Title: Mtco2 Cytochrome c oxidase subunit 2, Mus musculus (entries 1 to 281 of 563)

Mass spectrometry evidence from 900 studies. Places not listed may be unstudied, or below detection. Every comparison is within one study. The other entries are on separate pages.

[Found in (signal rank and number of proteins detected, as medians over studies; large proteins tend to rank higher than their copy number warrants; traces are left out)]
kidney tubules	rank 24 of 6100 (2 studies, 14 to 33)
sperm	rank 24 of 4200 (3 studies, 20 to 200)
intestinal epithelial cells	rank 41 of 7300 (1 study)
small intestine epithelium	rank 35 of 4200 (2 studies, 25 to 45)
stomach	rank 54 of 7700 (3 studies, 29 to 100)
hippocampal CA pyramidal cell layer	rank 45 of 3800 (1 study)
brown adipose tissue	rank 51 of 4300 (11 studies, middle half 33 to 110)
proximal colon	rank 60 of 5900 (1 study)
dentate gyrus	rank 50 of 3800 (2 studies, 22 to 78)
heart	rank 49 of 3300 (37 studies, middle half 28 to 120)
large intestine	rank 73 of 7300 (1 study)
distal colon	rank 69 of 6000 (1 study)
intestinal villus	rank 29 of 1000 (1 study)
adipose tissue	rank 77 of 6500 (1 study)
round spermatids	rank 76 of 6100 (2 studies, 36 to 120)
cardiac outflow tract	rank 80 of 6200 (1 study)
dentate gyrus granule cell layer	rank 62 of 3700 (1 study)
gonadal white adipocytes	rank 95 of 7600 (1 study)
gastric epithelial cells	rank 72 of 4400 (1 study)
aortic root	rank 54 of 2400 (1 study)
cerebral microvessels	rank 53 of 2300 (1 study)
brain endothelial cells	rank 76 of 3700 (6 studies, 24 to 280)
gonadal adipose tissue	rank 100 of 6400 (1 study)
liver-recruited macrophages	rank 86 of 4600 (1 study)
embryonic cerebral cortex	rank 100 of 6200 (2 studies, 84 to 120)
gastrocnemius muscle	rank 62 of 2300 (8 studies, middle half 52 to 140)
left ventricle	rank 89 of 4600 (7 studies, 10 to 310)
circle of Willis	rank 83 of 4000 (1 study)
right ventricle	rank 98 of 4800 (4 studies, 11 to 240)
primary neurons	rank 100 of 5000 (2 studies, 50 to 150)
corpus callosum	rank 100 of 5100 (2 studies, 74 to 130)
spinal cord macrophages	rank 130 of 8400 (1 study)
triceps brachii muscle	rank 66 of 2000 (1 study)
calvarial osteoblasts	rank 100 of 4800 (1 study)
brainstem	rank 110 of 5000 (2 studies, 49 to 160)
primary hepatocytes	rank 110 of 4900 (2 studies, 47 to 180)
neural retina	rank 130 of 6200 (2 studies, 120 to 140)
hippocampal neurons	rank 140 of 7300 (2 studies, 58 to 230)
intestinal crypt (Paneth cell-enriched)	rank 53 of 1000 (1 study)
kidney	rank 120 of 4800 (28 studies, middle half 48 to 280)
heart infarct border zone	rank 100 of 2900 (1 study)
intestinal smooth muscle	rank 59 of 960 (1 study)
Hoxb8 progenitor cells	rank 130 of 4800 (1 study)
ileum	rank 120 of 3600 (2 studies, 89 to 140)
skeletal muscle	rank 110 of 2800 (17 studies, middle half 80 to 180)
subcutaneous white adipose tissue	rank 160 of 6100 (3 studies, 100 to 180)
Y1 cells	rank 120 of 3400 (1 study)
dorsal root ganglion	rank 190 of 7900 (3 studies, 180 to 1200)
renal proximal tubule cells	rank 95 of 2000 (1 study)
oocytes and preimplantation embryos	rank 110 of 2600 (1 study)
kidney glomerulus	rank 200 of 8800 (1 study)
Hoxb8-derived neutrophils	rank 140 of 3900 (1 study)
calvaria	rank 150 of 4600 (1 study)
primary myoblasts	rank 160 of 5000 (2 studies, 53 to 260)
intestinal juice	rank 43 of 360 (1 study)
thymus	rank 200 of 7800 (3 studies, 200 to 740)
J774A.1 cells	rank 180 of 5900 (1 study)
IMG microglial cells	rank 210 of 7700 (2 studies, 170 to 240)
left atrium	rank 170 of 5300 (2 studies, 110 to 240)
cortical cultures (Mus musculus with Human alphaherpesvirus 1)	rank 150 of 4100 (1 study)
intestinal dendritic cells	rank 58 of 580 (1 study)
forearm bone	rank 190 of 6400 (1 study)
cecum	rank 160 of 4200 (1 study)
cortex	rank 130 of 2500 (5 studies, 72 to 740)
Hepa 1-6 cells	rank 220 of 7800 (1 study)
hematopoietic progenitor cells	rank 210 of 6600 (1 study)
pelvis	rank 200 of 6100 (1 study)
striatum	rank 170 of 4500 (9 studies, middle half 140 to 640)
kidney (Mus musculus with Mouse kidney parvovirus)	rank 120 of 2100 (1 study)
cortical neurons	rank 180 of 4900 (9 studies, middle half 150 to 540)
cerebellum	rank 160 of 3400 (11 studies, middle half 82 to 230)
cardiomyocytes	rank 110 of 1800 (3 studies, 19 to 280)
γδT17 cells	rank 210 of 6100 (1 study)
soleus muscle	rank 140 of 2700 (9 studies, middle half 52 to 200)
medial forebrain bundle	rank 100 of 1500 (1 study)
brain	rank 190 of 5000 (45 studies, middle half 69 to 560)
right atrium	rank 200 of 5500 (2 studies, 130 to 270)
bone marrow-derived dendritic cells (Mus musculus with Murine coronavirus)	rank 140 of 2600 (1 study)
olfactory bulb	rank 160 of 3200 (2 studies, 110 to 210)
caudate putamen	rank 110 of 1500 (1 study)
tibialis anterior muscle	rank 120 of 1900 (4 studies, 25 to 190)
ventral mesencephalon	rank 110 of 1500 (1 study)
intestinal organoids	rank 210 of 5300 (2 studies, 160 to 260)
mixed forebrain culture	rank 170 of 3300 (1 study)
blood myeloid cells	rank 230 of 6000 (1 study)
liver	rank 210 of 4800 (85 studies, middle half 86 to 470)
ileum (Mus musculus with Schistosoma mansoni)	rank 98 of 1100 (1 study)
GT1-7 cells	rank 180 of 3700 (1 study)
colon	rank 180 of 3400 (11 studies, middle half 160 to 250)
neuroblastoma tumor	rank 280 of 8200 (2 studies, 210 to 340)
cerebral cortex	rank 200 of 4400 (16 studies, middle half 70 to 390)
microglia	rank 230 of 5600 (10 studies, middle half 190 to 270)
hippocampus	rank 200 of 4100 (47 studies, middle half 120 to 440)
thoracic aorta	rank 200 of 4400 (2 studies, 120 to 300)
medial prefrontal cortex	rank 150 of 2400 (1 study)
visceral adipose tissue	rank 250 of 6300 (2 studies, 180 to 310)
3T3-L1 adipocytes	rank 170 of 3000 (1 study)
subcutaneous adipose tissue	rank 250 of 6200 (2 studies, 140 to 360)
colon epithelial cells	rank 220 of 4700 (5 studies, 58 to 1100)
spinal cord	rank 190 of 3300 (6 studies, 51 to 2300)
RAW264.7 cells	rank 240 of 5100 (4 studies, 140 to 650)
small intestine	rank 240 of 5200 (3 studies, 100 to 1500)
spleen B cells	rank 260 of 5900 (2 studies, 230 to 290)
oocytes	rank 200 of 3600 (5 studies, 130 to 920)
peritoneal macrophages	rank 290 of 6800 (1 study)
C2C12 cells	rank 280 of 6100 (2 studies, 170 to 380)
pancreas	rank 300 of 7000 (3 studies, 180 to 390)
bone marrow monocytes	rank 230 of 4100 (1 study)
femur	rank 280 of 6200 (1 study)
hypothalamus	rank 230 of 3900 (9 studies, middle half 74 to 860)
back skin	rank 220 of 3600 (1 study)
pancreatic cancer cells	rank 310 of 7100 (1 study)
aorta	rank 200 of 2800 (6 studies, 71 to 1100)
cortico-hippocampal neurons	rank 230 of 3800 (1 study)
glomeruli	rank 370 of 9700 (1 study)
paw skin	rank 310 of 6900 (2 studies, 290 to 340)
cultured microglia	rank 320 of 7000 (1 study)
Neuro-2a cells	rank 280 of 5200 (4 studies, 86 to 360)
ovary	rank 320 of 6900 (2 studies, 260 to 390)
aortic arch	rank 160 of 1700 (3 studies, 160 to 400)
hippocampal slice culture	rank 170 of 1800 (1 study)
bone marrow	rank 270 of 4400 (4 studies, 100 to 440)
epididymal white adipose tissue	rank 270 of 4400 (3 studies, 160 to 960)
muscle	rank 190 of 2200 (2 studies, 170 to 210)
forepaw	rank 240 of 3500 (1 study)
extensor digitorum longus muscle	rank 240 of 3400 (2 studies, 210 to 260)
muscle stem cells	rank 320 of 5900 (2 studies, 210 to 430)
marginal zone B cells	rank 290 of 4900 (1 study)
splenic marginal zone B cells	rank 300 of 4900 (1 study)
testis	rank 310 of 5200 (7 studies, 100 to 2500)
superior mesenteric artery	rank 210 of 2400 (1 study)
activated B cells	rank 380 of 7800 (2 studies, 170 to 580)
glomerulus	rank 280 of 4200 (5 studies, 72 to 980)
bone marrow-derived dendritic cells	rank 230 of 2900 (2 studies, 160 to 300)
Purkinje cells	rank 220 of 2600 (1 study)
hepatocytes	rank 320 of 5300 (4 studies, 26 to 740)
spleen	rank 390 of 7500 (9 studies, middle half 170 to 550)
skeletal muscle fibers	rank 170 of 1500 (3 studies, 60 to 240)
thalamus	rank 320 of 5200 (2 studies, 87 to 560)
bone marrow-derived macrophages	rank 270 of 3500 (12 studies, middle half 230 to 610)
frontal cortex	rank 240 of 2800 (2 studies, 160 to 320)
heart left ventricle	rank 230 of 2500 (8 studies, middle half 42 to 290)
sciatic nerve	rank 370 of 6400 (5 studies, 160 to 510)
pericytes	rank 330 of 5000 (1 study)
forebrain excitatory neurons	rank 320 of 4700 (1 study)
quadriceps muscle	rank 260 of 3100 (3 studies, 48 to 1200)
jejunum	rank 320 of 4500 (4 studies, 46 to 640)
pancreatic epithelial cells	rank 350 of 5400 (1 study)
MIN6 cells	rank 360 of 5600 (2 studies, 52 to 670)
cecal submucosal edema	rank 220 of 2100 (1 study)
granulosa cells	rank 280 of 3200 (1 study)
cortical cultures	rank 250 of 2700 (2 studies, 170 to 340)
colon enterocytes	rank 190 of 1500 (1 study)
BMA3.1A7 cells	rank 370 of 5500 (1 study)
C2C12 myotubes	rank 300 of 3700 (4 studies, 130 to 520)
AML cells	rank 380 of 5600 (1 study)
prostate	rank 280 of 3100 (2 studies, 250 to 320)
leukemia stem cells	rank 400 of 6100 (2 studies, 190 to 610)
intestine	rank 410 of 6000 (4 studies, 110 to 980)
osteoclasts	rank 310 of 3400 (1 study)
diaphragm	rank 430 of 6100 (1 study)
rectus femoris muscle	rank 290 of 2700 (1 study)
alveolar macrophages	rank 350 of 4000 (1 study)
germinal vesicle oocytes	rank 340 of 3800 (2 studies, 170 to 510)
pancreatic islets	rank 420 of 5700 (6 studies, 87 to 1200)
lung	rank 420 of 5800 (17 studies, middle half 190 to 890)
hippocampal graft (Homo sapiens with Mus musculus)	rank 490 of 7600 (1 study)
bone marrow-derived macrophages (Mus musculus with Mycobacterium avium)	rank 260 of 2100 (1 study)
gastruloids	rank 410 of 5000 (1 study)
preosteoclasts	rank 430 of 5600 (1 study)
bEnd.3 cells	rank 420 of 5300 (2 studies, 310 to 540)
heart endothelial cells	rank 170 of 820 (1 study)
EpH4 cells	rank 250 of 1800 (1 study)
colon absorptive progenitor cells	rank 240 of 1600 (1 study)
colon tuft cells	rank 170 of 830 (1 study)
prefrontal cortex	rank 460 of 5600 (4 studies, 130 to 1600)
lymph node fibroblastic reticular cells	rank 320 of 2800 (1 study)
lacrimal gland	rank 240 of 1500 (1 study)
retina	rank 340 of 3000 (15 studies, middle half 190 to 470)
periodontal ligament	rank 140 of 500 (1 study)
monocytic MDSCs	rank 270 of 1900 (1 study)
B cells	rank 430 of 4700 (2 studies, 380 to 480)
embryo	rank 460 of 5400 (2 studies, 350 to 580)
CD4+ T cells	rank 490 of 6100 (9 studies, middle half 440 to 560)
cone photoreceptors	rank 220 of 1100 (1 study)
LM3 cells	rank 500 of 5800 (1 study)
colon crypt stem cells	rank 270 of 1600 (1 study)
nucleus accumbens	rank 270 of 1500 (3 studies, 120 to 360)
peritoneal exudate cells	rank 480 of 4700 (1 study)
spermatocytes	rank 580 of 7000 (1 study)
BV-2 cells	rank 560 of 6100 (4 studies, 140 to 840)
feces (microbial community with Mus musculus)	rank 190 of 680 (3 studies, 160 to 420)
mast cells	rank 590 of 6600 (1 study)
colon secretory progenitor cells	rank 240 of 1100 (1 study)
Th17 cells	rank 490 of 4600 (2 studies, 470 to 520)
bone marrow stromal cells	rank 210 of 800 (1 study)
blood basophils	rank 450 of 3700 (1 study)
CD8+ T cells	rank 600 of 6600 (13 studies, middle half 330 to 1000)
fibroblasts	rank 520 of 4800 (1 study)
pulmonary artery smooth muscle cells	rank 360 of 2200 (1 study)
cortical astrocytes	rank 470 of 3900 (2 studies, 260 to 690)
late 2-cell embryo	rank 560 of 5200 (2 studies, 420 to 690)
MEF cells	rank 550 of 5100 (1 study)
embryonic fibroblasts	rank 520 of 4500 (24 studies, middle half 330 to 1100)
colon (Mus musculus with Citrobacter rodentium)	rank 540 of 4700 (1 study)
mIMCD-3 cells	rank 570 of 5100 (2 studies, 400 to 740)
late 1-cell embryo	rank 590 of 5200 (2 studies, 410 to 760)
kidney cortex	rank 340 of 1700 (2 studies, 73 to 610)
rod photoreceptors	rank 270 of 1100 (1 study)
skin	rank 430 of 2600 (4 studies, 150 to 700)
skeletal muscle endothelial cells	rank 240 of 810 (1 study)
T cells	rank 610 of 5100 (4 studies, 360 to 1000)
cytotoxic T cells	rank 700 of 6600 (5 studies, 470 to 870)
blood progenitor cells	rank 780 of 8300 (1 study)
tenocytes	rank 680 of 6200 (1 study)
blastocyst	rank 570 of 4200 (5 studies, 92 to 960)
mesangial cells	rank 520 of 3500 (1 study)
neocortex	rank 630 of 5100 (1 study)
N9 microglia	rank 710 of 6300 (1 study)
colon epithelium (Mus musculus with Citrobacter rodentium)	rank 710 of 6300 (1 study)
immortalized bone marrow-derived macrophages	rank 680 of 5700 (2 studies, 140 to 1200)
submandibular gland	rank 560 of 3900 (1 study)
NCU10K cells	rank 540 of 3600 (1 study)
CLU177 cells	rank 580 of 4100 (1 study)
MII oocytes	rank 660 of 5200 (3 studies, 320 to 760)
gonadal white adipose tissue	rank 300 of 1000 (1 study)
head	rank 700 of 5800 (1 study)
tail tendon	rank 450 of 2300 (1 study)
lung tumor	rank 670 of 5000 (2 studies, 610 to 730)
fetal liver HSPCs	rank 580 of 3800 (1 study)
peritoneal mast cells	rank 650 of 4700 (1 study)
1-cell embryo	rank 430 of 2000 (2 studies, 380 to 480)
2-cell embryo	rank 420 of 1800 (2 studies, 370 to 460)
morula	rank 550 of 3300 (3 studies, 250 to 700)
hematopoietic stem cells	rank 380 of 1500 (3 studies, 340 to 820)
bone marrow pro/pre-B cells	rank 640 of 4200 (1 study)
embryonic stem cells	rank 700 of 5000 (22 studies, middle half 390 to 1500)
lineage-negative bone marrow cells	rank 630 of 4000 (1 study)
ventral tegmental area	rank 570 of 3200 (1 study)
metaphase II oocytes	rank 400 of 1600 (1 study)
activated T cells	rank 480 of 2300 (1 study)
bone marrow neutrophils	rank 620 of 3700 (4 studies, 180 to 940)
spermatogonia	rank 780 of 5900 (2 studies, 300 to 1300)
splenic red pulp macrophages	rank 820 of 6400 (1 study)
naive CD8+ T cells	rank 710 of 4700 (2 studies, 390 to 1000)
preCFU-E bone marrow progenitors	rank 690 of 4400 (1 study)
PMJ2-R cells	rank 200 of 370 (1 study)
podocytes	rank 780 of 5500 (2 studies, 500 to 1100)
pancreatic cancer organoids	rank 760 of 5100 (1 study)
small cell lung cancer cells	rank 810 of 5700 (1 study)
RIL-175 cells	rank 470 of 1900 (1 study)
activated splenocytes	rank 760 of 5000 (1 study)
small mesenteric artery	rank 350 of 1100 (1 study)
motor cortex	rank 490 of 2100 (1 study)
liver endothelial cells	rank 690 of 4100 (1 study)
NSC-34 cells	rank 860 of 6300 (1 study)
lung endothelial cells	rank 330 of 900 (1 study)
Pfa1 cells	rank 710 of 4100 (1 study)
flexor digitorum brevis muscle	rank 450 of 1700 (1 study)
Paneth cells	rank 770 of 4600 (1 study)
orthotopic ovarian tumor	rank 350 of 930 (1 study)
4-cell embryo	rank 520 of 2000 (3 studies, 380 to 790)
embryonic heart ventricle	rank 260 of 500 (1 study)
glomerular endothelial cells	rank 740 of 4000 (1 study)
immortalized macrophages	rank 690 of 3400 (2 studies, 670 to 710)
LSK hematopoietic stem and progenitor cells	rank 460 of 1500 (1 study)
naive CD4+ T cells	rank 700 of 3500 (4 studies, 590 to 800)
NIH-3T3 cells	rank 810 of 4600 (8 studies, middle half 430 to 1400)
full-grown oocytes	rank 680 of 3200 (2 studies, 420 to 950)
preMegE bone marrow progenitors	rank 790 of 4200 (1 study)
MutuDC cells	rank 1000 of 6400 (1 study)
kidney medullary cells	rank 830 of 4200 (1 study)
Paneth cells (Mus musculus with Salmonella enterica)	rank 860 of 4600 (1 study)
8-cell embryo	rank 560 of 1900 (4 studies, 490 to 640)
macrophages	rank 960 of 5500 (2 studies, 130 to 1800)
Ba/F3 cells	rank 910 of 4900 (3 studies, 630 to 1200)
Hoxb8-derived macrophages	rank 930 of 5100 (2 studies, 100 to 1800)
reticulocytes	rank 580 of 2000 (1 study)
cultured hippocampal neurons	rank 870 of 4400 (1 study)
pancreatic ductal adenocarcinoma xenograft (Homo sapiens with Mus musculus)	rank 710 of 2800 (1 study)
cortical thymic epithelial cells	rank 730 of 2900 (1 study)